MPST, Sulfurtransferase in Chlorocebus sabaeus [A0A0D9R5J6]

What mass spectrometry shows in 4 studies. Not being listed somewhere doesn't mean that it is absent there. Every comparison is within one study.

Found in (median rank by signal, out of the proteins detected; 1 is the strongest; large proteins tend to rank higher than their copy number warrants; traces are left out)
Vero E6 cells (Chlorocebus sabaeus with Severe acute respiratory syndrome coronavirus 2)	rank 1500 of 4400 (3 studies, 1100 to 2000)
Vero E6 cells	rank 2000 of 6100 (1 study)
COS-7 cells	rank 2400 of 7900 (1 study)